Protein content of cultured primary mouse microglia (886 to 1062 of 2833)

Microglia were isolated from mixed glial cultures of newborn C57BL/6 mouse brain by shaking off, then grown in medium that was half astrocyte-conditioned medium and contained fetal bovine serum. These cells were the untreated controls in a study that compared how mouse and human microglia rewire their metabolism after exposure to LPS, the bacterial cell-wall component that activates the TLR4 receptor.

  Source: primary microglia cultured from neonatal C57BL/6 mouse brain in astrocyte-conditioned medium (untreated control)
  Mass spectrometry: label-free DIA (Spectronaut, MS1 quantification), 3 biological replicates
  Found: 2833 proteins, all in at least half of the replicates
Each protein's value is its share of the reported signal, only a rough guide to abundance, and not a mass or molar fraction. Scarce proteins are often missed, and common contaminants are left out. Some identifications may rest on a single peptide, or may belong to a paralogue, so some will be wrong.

Psma2 (Proteasome subunit alpha type-2): 0.021%; Hnrnpc (Heterogeneous nuclear ribonucleoproteins C1/C2): 0.021%; Bin1 (Myc box-dependent-interacting protein 1): 0.021%; Tomm40 (Mitochondrial import receptor subunit TOM40 homolog): 0.021%; Gpr137b (Integral membrane protein GPR137B): 0.02%; Ckap4 (Cytoskeleton-associated protein 4): 0.02%; Ppa2 (Inorganic pyrophosphatase 2, mitochondrial): 0.02%; Slc25a20 (Mitochondrial carnitine/acylcarnitine carrier protein): 0.02%; Ssb (Lupus La protein homolog): 0.02%; Rps5 (Small ribosomal subunit protein uS7): 0.02%.
Mfsd1 (Lysosomal dipeptide transporter MFSD1): 0.02%; Gna13 (Guanine nucleotide-binding protein subunit alpha-13): 0.02%; Gpx1 (Glutathione peroxidase 1): 0.02%; Vps26a (Vacuolar protein sorting-associated protein 26A): 0.02%; Ap1s2 (AP-1 complex subunit sigma-2): 0.02%; Wdr91 (WD repeat-containing protein 91): 0.02%; Spcs3 (Signal peptidase complex subunit 3): 0.02%; Slc25a10 (Mitochondrial dicarboxylate carrier): 0.02%; Mpdu1 (Mannose-P-dolichol utilization defect 1 protein): 0.02%; Ak3 (GTP:AMP phosphotransferase AK3, mitochondrial): 0.02%.
Phgdh (D-3-phosphoglycerate dehydrogenase): 0.02%; Cbr1 (Carbonyl reductase [NADPH] 1): 0.02%; Tlr7 (Toll-like receptor 7): 0.02%; Tm9sf1 (Transmembrane 9 superfamily member 1): 0.02%; Pak2 (Serine/threonine-protein kinase PAK 2): 0.02%; Krt19 (Keratin, type I cytoskeletal 19): 0.02%; Prss27 (Serine protease 27): 0.02%; Ccdc93 (Coiled-coil domain-containing protein 93): 0.02%; Acod1 (Cis-aconitate decarboxylase): 0.02%; Stk24 (Serine/threonine-protein kinase 24): 0.02%.
Uso1 (General vesicular transport factor p115): 0.02%; Hacd4 (Very-long-chain (3R)-3-hydroxyacyl-CoA dehydratase 4): 0.02%; Mat2a (S-adenosylmethionine synthase isoform type-2): 0.02%; Hk3 (Hexokinase-3): 0.02%; Stx7 (Syntaxin-7): 0.02%; Niban2 (Protein Niban 2): 0.02%; Actl6b/Actl6a (Actin-like protein 6B): 0.02%; Plch1 (1-phosphatidylinositol 4,5-bisphosphate phosphodiesterase eta-1): 0.02%; Txnl1 (Thioredoxin-like protein 1): 0.02%; Vps29 (Vacuolar protein sorting-associated protein 29): 0.019%.
Plau (Urokinase-type plasminogen activator): 0.019%; Itgav (Integrin alpha-V): 0.019%; Copz1 (Coatomer subunit zeta-1): 0.019%; Lgals9 (Galectin-9): 0.019%; Pdcd6 (Programmed cell death protein 6): 0.019%; Ndufc2 (NADH dehydrogenase [ubiquinone] 1 subunit C2): 0.019%; Khdrbs1 (KH domain-containing, RNA-binding, signal transduction-associated protein 1): 0.019%; Ampd3 (AMP deaminase 3): 0.019%; Impa1 (Inositol monophosphatase 1): 0.019%; Hsph1 (Heat shock protein 105 kDa): 0.019%.
Bub3 (Mitotic checkpoint protein BUB3): 0.019%; Epb41l2 (Band 4.1-like protein 2): 0.019%; Nudc (Nuclear migration protein nudC): 0.019%; Gnaq (Guanine nucleotide-binding protein G(q) subunit alpha): 0.019%; Rpl13a (Large ribosomal subunit protein uL13): 0.019%; Dennd10 (DENN domain-containing protein 10): 0.019%; Apobr (Apolipoprotein B receptor): 0.019%; Dctn2 (Dynactin subunit 2): 0.019%; Ero1a (ERO1-like protein alpha): 0.019%; Glo1 (Lactoylglutathione lyase): 0.019%.
Sh3glb1 (Endophilin-B1): 0.019%; Alg5 (Dolichyl-phosphate beta-glucosyltransferase): 0.019%; Clpp (ATP-dependent Clp protease proteolytic subunit, mitochondrial): 0.019%; Elmo1 (Engulfment and cell motility protein 1): 0.019%; Lpxn (Leupaxin): 0.019%; Ddx1 (ATP-dependent RNA helicase DDX1): 0.019%; Rbbp7 (Histone-binding protein RBBP7): 0.019%; Capg (Macrophage-capping protein): 0.019%; Septin2 (Septin-2): 0.019%; Vwa5a (von Willebrand factor A domain-containing protein 5A): 0.019%.
Mtnd1 (NADH-ubiquinone oxidoreductase chain 1): 0.019%; Ctnnbl1 (Beta-catenin-like protein 1): 0.019%; Entpd1 (Ectonucleoside triphosphate diphosphohydrolase 1): 0.019%; Atic (Bifunctional purine biosynthesis protein ATIC): 0.019%; Vps11 (Vacuolar protein sorting-associated protein 11 homolog): 0.019%; Tfrc (Transferrin receptor protein 1): 0.019%; Sbds (Ribosome maturation protein SBDS): 0.019%; Grb2 (Growth factor receptor-bound protein 2): 0.019%; Capza1 (F-actin-capping protein subunit alpha-1): 0.019%; Fbxo2 (F-box only protein 2): 0.019%.
Hnrnpdl (Heterogeneous nuclear ribonucleoprotein D-like): 0.018%; Cycs (Cytochrome c, somatic): 0.018%; Stxbp3 (Syntaxin-binding protein 3): 0.018%; C1qa (Complement C1q subcomponent subunit A): 0.018%; Tm9sf2 (Transmembrane 9 superfamily member 2): 0.018%; Anpep (Aminopeptidase N): 0.018%; Gars1 (Glycine--tRNA ligase): 0.018%; Cse1l (Exportin-2): 0.018%; Lrmda (Leucine-rich melanocyte differentiation-associated protein): 0.018%; Ncstn (Nicastrin): 0.018%.
Comtd1 (Catechol O-methyltransferase domain-containing protein 1): 0.018%; Tram1 (Translocating chain-associated membrane protein 1): 0.018%; Nfs1 (Cysteine desulfurase): 0.018%; Rab7b (Ras-related protein Rab-7b): 0.018%; Dpysl3 (Dihydropyrimidinase-related protein 3): 0.018%; Ndufb5 (NADH dehydrogenase [ubiquinone] 1 beta subcomplex subunit 5, mitochondrial): 0.018%; Eif4a3 (Eukaryotic initiation factor 4A-III): 0.018%; Pgap1 (GPI inositol-deacylase): 0.018%; Ufc1 (Ubiquitin-fold modifier-conjugating enzyme 1): 0.018%; Cyrib (CYFIP-related Rac1 interactor B): 0.018%.
Pitpnb (Phosphatidylinositol transfer protein beta isoform): 0.018%; Necap2 (Adaptin ear-binding coat-associated protein 2): 0.018%; Add1 (Alpha-adducin): 0.018%; Vamp7 (Vesicle-associated membrane protein 7): 0.018%; Ebp (3-beta-hydroxysteroid-Delta(8),Delta(7)-isomerase): 0.018%; Lman1 (Protein ERGIC-53): 0.018%; Bphl (Serine hydrolase BPHL): 0.018%; Pdxk (Pyridoxal kinase): 0.018%; Snrpd1 (Small nuclear ribonucleoprotein Sm D1): 0.018%; Cops2 (COP9 signalosome complex subunit 2): 0.018%.
Slc35f6 (Solute carrier family 35 member F6): 0.018%; Ccdc22 (Coiled-coil domain-containing protein 22): 0.018%; Cept1 (Choline/ethanolaminephosphotransferase 1): 0.018%; Elavl1 (ELAV-like protein 1): 0.018%; Rps27l (Small ribosomal subunit protein eS27-like): 0.018%; Galk2 (N-acetylgalactosamine kinase): 0.018%; Prcp (Lysosomal Pro-X carboxypeptidase): 0.018%; Sh3bgrl (Adapter Sh3bgrl): 0.018%; Trim28 (Transcription intermediary factor 1-beta): 0.018%; Ass1 (Argininosuccinate synthase): 0.018%.
Slc29a3 (Equilibrative nucleoside transporter 3): 0.018%; Hpgds (Hematopoietic prostaglandin D synthase): 0.018%; Slc25a24 (Mitochondrial adenyl nucleotide antiporter SLC25A24): 0.018%; Fus (RNA-binding protein FUS): 0.018%; Rexo2 (Oligoribonuclease, mitochondrial): 0.018%; Scamp5 (Secretory carrier-associated membrane protein 5): 0.018%; Nherf1 (Na(+)/H(+) exchange regulatory cofactor NHE-RF1): 0.018%; Ube2l3 (Ubiquitin-conjugating enzyme E2 L3): 0.018%; Faf2 (FAS-associated factor 2): 0.018%; Atp13a1 (Endoplasmic reticulum transmembrane helix translocase): 0.018%.
Nagk (N-acetyl-D-glucosamine kinase): 0.017%; Rnasek (Ribonuclease kappa): 0.017%; Pacsin2 (Protein kinase C and casein kinase substrate in neurons protein 2): 0.017%; Pi4ka (Phosphatidylinositol 4-kinase alpha): 0.017%; Fabp3 (Fatty acid-binding protein, heart): 0.017%; Acot1 (Acyl-coenzyme A thioesterase 1): 0.017%; Slc35b2 (Adenosine 3'-phospho 5'-phosphosulfate transporter 1): 0.017%; Bak1 (Bcl-2 homologous antagonist/killer): 0.017%; Aldh3b1 (Aldehyde dehydrogenase family 3 member B1): 0.017%; Ugp2 (UTP--glucose-1-phosphate uridylyltransferase): 0.017%.
Atad1 (Outer mitochondrial transmembrane helix translocase): 0.017%; Trex1 (Three-prime repair exonuclease 1): 0.017%; Syk (Tyrosine-protein kinase SYK): 0.017%; Tuba4a (Tubulin alpha-4A chain): 0.017%; Slc23a2 (Solute carrier family 23 member 2): 0.017%; Prkcb (Protein kinase C beta type): 0.017%; Eif3j1/Eif3j2 (Eukaryotic translation initiation factor 3 subunit J-A): 0.017%; Eftud2 (116 kDa U5 small nuclear ribonucleoprotein component): 0.017%; Srsf7 (Serine/arginine-rich splicing factor 7): 0.017%; Tlr13 (Toll-like receptor 13): 0.017%.
Ola1 (Obg-like ATPase 1): 0.017%; Psmc5 (26S proteasome regulatory subunit 8): 0.017%; Aga (N(4)-(beta-N-acetylglucosaminyl)-L-asparaginase): 0.017%; Ppp1cc (Serine/threonine-protein phosphatase PP1-gamma catalytic subunit): 0.017%; Eif3f (Eukaryotic translation initiation factor 3 subunit F): 0.017%; Txndc17 (Thioredoxin domain-containing protein 17): 0.017%; Atg7 (Ubiquitin-like modifier-activating enzyme ATG7): 0.017%; Bzw1 (eIF5-mimic protein 2): 0.017%; Wls (Protein wntless homolog): 0.017%; Arhgap17 (Rho GTPase-activating protein 17): 0.017%.
Emc2 (ER membrane protein complex subunit 2): 0.017%; Sord (Sorbitol dehydrogenase): 0.017%; Sh3bgrl3 (SH3 domain-binding glutamic acid-rich-like protein 3): 0.017%; Puf60 (Poly(U)-binding-splicing factor PUF60): 0.017%; Ifit3 (Interferon-induced protein with tetratricopeptide repeats 3): 0.017%; Eif3b (Eukaryotic translation initiation factor 3 subunit B): 0.017%; Rad23b (UV excision repair protein RAD23 homolog B): 0.017%; Ei24 (Etoposide-induced protein 2.4): 0.017%; Gltp (Glycolipid transfer protein): 0.017%; Gcsh (Glycine cleavage system H protein, mitochondrial): 0.017%.
Etf1 (Eukaryotic peptide chain release factor subunit 1): 0.017%; Prps1 (Ribose-phosphate pyrophosphokinase 1): 0.017%; Fscn1 (Fascin): 0.017%; Cd38 (ADP-ribosyl cyclase/cyclic ADP-ribose hydrolase 1): 0.016%; Vps35l (VPS35 endosomal protein-sorting factor-like): 0.016%; Slc9a9 (Sodium/hydrogen exchanger 9): 0.016%; Eif3i (Eukaryotic translation initiation factor 3 subunit I): 0.016%.